# Wdr36 (WD repeat domain 36), Mus musculus

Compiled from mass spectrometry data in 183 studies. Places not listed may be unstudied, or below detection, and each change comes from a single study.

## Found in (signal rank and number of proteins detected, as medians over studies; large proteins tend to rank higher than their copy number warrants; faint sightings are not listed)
- gastruloids; rank 550 of 5000 (1 study)
- activated B cells; rank 780 of 7800 (2 studies, 760 to 810)
- Th2 cells; rank 760 of 7200 (2 studies, 560 to 970)
- LLC cells; rank 700 of 5500 (1 study)
- embryo; rank 730 of 5700 (1 study)
- blood progenitor cells; rank 1000 of 8300 (1 study)
- head; rank 880 of 5800 (1 study)
- retinal progenitor cells; rank 800 of 4700 (1 study)
- embryonic stem cells; rank 880 of 4900 (15 studies, middle half 660 to 1100)
- kidney medullary cells; rank 810 of 4200 (1 study)
- ML-1 cells; rank 1100 of 7000 (1 study)
- Th17 cells; rank 1000 of 6000 (1 study)
- orthotopic ovarian tumor; rank 410 of 930 (1 study)
- IMG microglial cells; rank 1200 of 7700 (2 studies, 810 to 1600)
- Ba/F3 cells; rank 1000 of 4900 (3 studies)
- lymph node T cells; rank 1200 of 7000 (1 study)
- cytotoxic T cells; rank 1200 of 6300 (4 studies, 1000 to 1300)
- somites; rank 1300 of 7500 (1 study)
- anterior presomitic mesoderm; rank 1300 of 7500 (1 study)
- B cells; rank 1200 of 6000 (3 studies, 730 to 2100)
- fibroblasts; rank 1200 of 6400 (2 studies, 830 to 1700)
- CD8+ T cells; rank 1300 of 6600 (8 studies, middle half 760 to 1500)
- N9 microglia; rank 1300 of 6300 (1 study)
- pluripotent stem cells; rank 1300 of 7000 (1 study)
- B16 cells; rank 1200 of 5600 (1 study)
- hepatoma cells; rank 1600 of 8600 (1 study)
- pancreas; rank 1600 of 7900 (1 study)
- LM3 cells; rank 1400 of 5800 (1 study)
- Pfa1 cells; rank 1200 of 4100 (1 study)
- posterior presomitic mesoderm; rank 1600 of 7400 (1 study)
- CGR8 cells; rank 1500 of 6000 (1 study)
- testis; rank 1800 of 8900 (2 studies, 1300 to 2300)
- naive CD8+ T cells; rank 1300 of 4700 (2 studies)
- BV-2 cells; rank 1500 of 6000 (3 studies, 830 to 2500)
- MIN6 cells; rank 1800 of 8300 (1 study)
- CT26 cells; rank 950 of 2100 (1 study)
- primary myoblasts; rank 1500 of 5000 (2 studies, 940 to 2000)
- lineage-negative bone marrow cells; rank 1400 of 4000 (1 study)
- spleen B cells; rank 1700 of 5900 (2 studies, 1500 to 1800)
- NIH-3T3 cells; rank 1600 of 5400 (2 studies, 1400 to 1800)
- NSC-34 cells; rank 1800 of 6300 (1 study)
- hematopoietic progenitor cells; rank 1800 of 6600 (1 study)
- spermatogonia; rank 1500 of 4600 (1 study)
- Hoxb8 progenitor cells; rank 1600 of 4800 (1 study)
- CD4+ T cells; rank 1900 of 7100 (7 studies, 1100 to 3000)
- T cells; rank 1600 of 5100 (2 studies, 1100 to 2200)
- lung tumor-derived cells; rank 1100 of 2000 (1 study)
- mIMCD-3 cells; rank 1700 of 4700 (1 study)
- embryonic fibroblasts; rank 2000 of 6400 (11 studies, middle half 1100 to 2500)
- spinal cord neural stem cells; rank 1800 of 5400 (1 study)
- mini-oocytes; rank 2000 of 6000 (1 study)
- preCFU-E bone marrow progenitors; rank 1700 of 4400 (1 study)
- bone marrow; rank 2000 of 6200 (3 studies, 1500 to 3700)
- pre-B cells; rank 1500 of 3100 (1 study)
- neocortex; rank 1900 of 5100 (1 study)
- lung fibroblasts; rank 2300 of 7100 (1 study)
- pancreatic cancer cells; rank 2400 of 7100 (1 study)
- neural progenitor cells; rank 2200 of 6300 (1 study)
- small intestine; rank 2000 of 5200 (1 study)
- AML cells; rank 2100 of 5600 (1 study)
- hepatocytes; rank 2400 of 7100 (2 studies, 2300 to 2500)
- C2C12 cells; rank 2200 of 6100 (2 studies, 2100 to 2400)
- full-grown oocytes; rank 1900 of 4200 (1 study)
- NCU10K cells; rank 1800 of 3600 (1 study)
- naive CD4+ T cells; rank 1700 of 3100 (1 study)
- bEnd.3 cells; rank 2300 of 5600 (1 study)
- glomeruli; rank 3000 of 9700 (1 study)
- osteoclasts; rank 1800 of 3400 (1 study)
- gonadal adipose tissue; rank 2500 of 6400 (1 study)
- cancer-associated fibroblasts; rank 2300 of 5500 (1 study)
- marginal zone B cells; rank 2200 of 4900 (1 study)
- bone marrow-derived macrophages; rank 2500 of 6300 (2 studies, 1600 to 3500)
- splenic marginal zone B cells; rank 2200 of 4900 (1 study)
- thymus; rank 2800 of 8000 (1 study)
- iKras PDAC cells; rank 2300 of 5100 (1 study)
- spinal cord stem cell cultures; rank 2300 of 4900 (1 study)
- AML12 cells; rank 2100 of 3900 (2 studies, 2000 to 2200)
- pancreatic epithelial cells; rank 2500 of 5400 (1 study)
- KPK cells; rank 2100 of 3700 (1 study)
- intestinal epithelial cells; rank 3000 of 7300 (1 study)
- colon; rank 3100 of 7500 (1 study)
- preMegE bone marrow progenitors; rank 2300 of 4200 (1 study)
- spleen; rank 3200 of 7900 (4 studies, 2000 to 3800)
- large intestine; rank 3100 of 7300 (1 study)
- MH22a cells; rank 3000 of 6300 (1 study)
- subcutaneous white adipose tissue; rank 2900 of 6100 (1 study)
- podocytes; rank 3200 of 7400 (1 study)
- small intestine epithelium; rank 2600 of 4900 (1 study)
- preosteoclasts; rank 2800 of 5600 (1 study)
- peritoneal mast cells; rank 2600 of 4700 (1 study)
- neural stem cells; rank 2200 of 3400 (1 study)
- cortical astrocytes; rank 3300 of 6500 (1 study)
- primary neurons; rank 3900 of 9200 (1 study)
- brown adipose tissue; rank 3000 of 5300 (1 study)
- bone marrow monocytes; rank 2600 of 4100 (1 study)
- bone marrow inflammatory monocytes; rank 3400 of 6700 (1 study)
- peritoneal exudate cells; rank 2900 of 4700 (1 study)
- ileum; rank 3400 of 6100 (1 study)
- kidney glomerulus; rank 4200 of 8800 (1 study)
- microglia; rank 3700 of 6700 (2 studies, 3500 to 3900)
- forebrain; rank 4000 of 7600 (1 study)
- liver; rank 4000 of 7800 (9 studies, middle half 3300 to 4400)
- skin fibroblasts; rank 3400 of 5400 (1 study)
- lung; rank 3900 of 7000 (5 studies, 2600 to 5700)
- kidney tubules; rank 3600 of 5600 (1 study)
- cortical neurons; rank 3900 of 6500 (4 studies, 3100 to 4400)
- femur; rank 3800 of 6200 (1 study)
- splenic red pulp macrophages; rank 4100 of 6400 (1 study)
- brain; rank 4400 of 7400 (3 studies, 3700 to 6200)
- intestine; rank 4800 of 8000 (1 study)
- astrocytes; rank 4300 of 6100 (1 study)
- peritoneal macrophages; rank 4500 of 6800 (1 study)
- adipose tissue; rank 4500 of 6500 (1 study)
- kidney; rank 5100 of 8200 (3 studies, 2400 to 5700)
- cultured microglia; rank 4900 of 7000 (1 study)
- stomach; rank 5200 of 7700 (3 studies, 2500 to 5300)

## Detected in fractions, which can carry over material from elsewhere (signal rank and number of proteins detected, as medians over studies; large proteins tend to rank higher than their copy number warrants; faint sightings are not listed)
- pluripotent stem cells, chromatin; rank 130 of 5600 (1 study)
- embryonic stem cells, chromatin; rank 220 of 3500 (5 studies, 79 to 380)
- early differentiated embryonic stem cells, chromatin; rank 340 of 4200 (1 study)
- epiblast stem cells, chromatin; rank 360 of 4000 (1 study)
- leptotene/zygotene spermatocytes, chromatin; rank 290 of 1700 (1 study)
- embryonic stem cells, nuclear extract; rank 590 of 3800 (1 study)
- C2C12 cells, nucleus; rank 760 of 5800 (1 study)
- embryonic stem cells, nucleus; rank 650 of 4200 (3 studies, 460 to 1100)
- forebrain excitatory neurons, nucleus; rank 500 of 2100 (1 study)
- liver, pericentric heterochromatin; rank 530 of 2100 (1 study)
- stem cells, chromatin; rank 880 of 4600 (1 study)
- mesothelial cells, membranes; rank 1700 of 6000 (1 study)

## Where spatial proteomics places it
- nucleus; liver, RAW264.7 cells
- nucleus, including nuclear pore complex; cortical neurons

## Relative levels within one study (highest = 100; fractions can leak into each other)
- BV-2 cells 100, microglia 41, cultured microglia 14
- small intestine 100, spleen 94, bone marrow 91, liver 85, down to brain 37

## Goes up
- primary B cells from mouse lymph nodes, activated in culture; LPS + IL-4 stimulation vs naive: 3.1-fold (n=3)
- primary B cells from mouse lymph nodes; activated vs naive: 2.6-fold (n=3)
- CD19+ B cells sorted from lymph nodes of adult C57BL/6 mice; LPS and IL-4 (24 h) vs naive: 2.2-fold (n=3)
- splenic CD23+ B cells from mice, purified and stimulated in vitro; TLR9 ligand added vs none, in wild-type B cells stimulated with anti-IgM and anti-CD40: 1.4-fold (n=4)
- splenic CD23+ B cells from mice, purified and stimulated in vitro; TLR9 ligand added vs none, in Rock1 knockout B cells stimulated with anti-IgM and anti-CD40: 1.4-fold (n=4)
- B cells purified from lymph nodes of adult C57BL/6 mice; anti-CD40 + IL-4 (40 h) vs naive: 2.4-fold (n=3)
- B cells purified from lymph nodes of adult C57BL/6 mice; anti-IgM (40 h) vs naive: 2.2-fold (n=3)
- B cells purified from lymph nodes of adult C57BL/6 mice; anti-IgM + anti-CD40 (40 h) vs naive: 2.9-fold (n=3)
- B cells purified from lymph nodes of adult C57BL/6 mice; anti-IgM + anti-CD40 + IL-4 (40 h) vs naive: 2.5-fold (n=3)
- B cells purified from lymph nodes of adult C57BL/6 mice; anti-IgM + IL-4 (40 h) vs naive: 2.4-fold (n=3)
- primary CD4+ T cells from mice transduced with an empty vector; CD3/CD28 activation for 24 h vs non-stimulated, empty vector: 1.6-fold (n=4)
- primary CD4+ T cells from mice transduced with an empty vector; CD3/CD28 activation for 48 h vs non-stimulated, empty vector: 1.8-fold (n=4)
- CD8+ T cells from wild-type mice; CD3/CD28 stimulation for 48 h vs not stimulated, Foxk1 knockout: 1.8-fold (n=4)
- mouse embryonic fibroblasts and early iPSC colonies during reprogramming with Yamanaka factors; CYLD-deficient vs wild-type, day 3 of reprogramming: 1.6-fold (n=3)
- mouse embryonic fibroblasts and early iPSC colonies during reprogramming with Yamanaka factors; CYLD-deficient vs wild-type, day 4 of reprogramming: 2-fold (n=3)
- mouse embryonic fibroblasts and early iPSC colonies during reprogramming with Yamanaka factors; day 3 vs day 0 of reprogramming, CYLD-deficient: 1.9-fold (n=3)
- intestinal epithelial cells isolated from the colon of mice; wild-type Citrobacter rodentium infection vs uninfected: 1.7-fold (n=2)
- mouse MBEC4 brain microvascular endothelial cells; low arginine vs normal arginine medium, both with DMSO: 1.6-fold (n=3)
- mouse MBEC4 brain microvascular endothelial cells; low arginine vs normal arginine medium, both with GCN2iB: 1.6-fold (n=3)
- naive CD4+ T cells purified from spleens of mice; 24 h activation with anti-CD3/CD28 vs resting, young mice: 3.2-fold (n=3)

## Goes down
- splenic follicular B cells from mice, sorted and activated in culture with anti-IgM and IL-4 for 24 h; Myc knockout vs control: 1.9-fold (n=3)
- brain of C57BL/6J mice; 4 weeks vs 1 week of age: 1.5-fold (n=9)
- mouse EPP2 pancreatic cancer cells with doxycycline-induced Cas9; 50 nM rapamycin (40 h) vs DMSO in Ctu1 knockout cells: 1.6-fold (n=5)
- mouse EPP2 pancreatic cancer cells with doxycycline-induced Cas9; 50 nM rapamycin (40 h) vs DMSO in Elp3 knockout cells: 1.6-fold (n=5)
- neutrophils differentiated from mouse Hoxb8 cells for 4 days vs mouse Hoxb8 cell-derived progenitors, before differentiation; day 4 neutrophils vs day 0 progenitors, control cells: 8-fold (n=3)
- cultured primary mouse mast cells; IgE and IL-4 vs untreated: 2.3-fold (n=4)
- oocytes isolated from mouse ovaries; postnatal day 5 vs day 2: 1.8-fold (n=6)
- primary myoblasts isolated from mouse gastrocnemius muscle and expanded in culture; ERK inhibitor (24 h) vs DMSO: 2.1-fold (n=3)

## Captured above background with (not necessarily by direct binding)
- RNA-bound peptides from brain cells of 12-week-old wild-type and R6/2 Huntington's disease model mice; UV cross-linked vs non-cross-linked, wild type: quantified only in WT UV (n=5)
- anti-GFP pull-downs from nuclear extracts of mouse E14 embryonic stem cells; Mta2-GFP pull-down vs untagged control pull-down, both after Mbd3 deletion: 2.2-fold (n=3, technical repeats)
- acyl-biotin exchange pull-downs from immortalized mouse bone marrow-derived macrophages; hydroxylamine-treated vs no-hydroxylamine control, LPS-stimulated cells: 11-fold (n=3)
- anti-FLAG pull-downs from nuclear extracts of mouse P19 cells expressing Trnp1; FLAG-Trnp1 pull-down vs untagged Trnp1 control: 2.8-fold (n=3)
- anti-EED pull-downs from mouse trophoblast stem cells; EED pull-down from wild-type vs Eed knockout cells: quantified only in wild type (n=3)

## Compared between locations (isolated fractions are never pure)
- Mus musculus; brain capillary fraction vs whole brain lysate: 2.6-fold higher (n=4)
- Mus musculus liver; pericentric heterochromatin vs whole nuclei, liver: 15-fold higher (n=3)
- Mus musculus; liver vs brain: 1.5-fold higher (n=2)
- Mus musculus; preCFU-E vs preMegE, both wild type: 1.6-fold higher (n=3)